## Uncharacterized protein (LOC419851) in Gallus gallus [F1P2M6]

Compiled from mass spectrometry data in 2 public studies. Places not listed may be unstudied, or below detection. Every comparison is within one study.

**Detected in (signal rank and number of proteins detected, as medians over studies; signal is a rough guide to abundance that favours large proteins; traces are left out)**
- blood plasma  #70 of 160 (1 study)

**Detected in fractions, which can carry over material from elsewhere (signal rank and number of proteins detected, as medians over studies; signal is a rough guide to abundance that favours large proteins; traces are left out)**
- egg yolk, extracellular vesicles  #130 of 490 (1 study)

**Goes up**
- blood plasma of broiler chickens | severe necrotic enteritis vs control | 1.8× (n=9)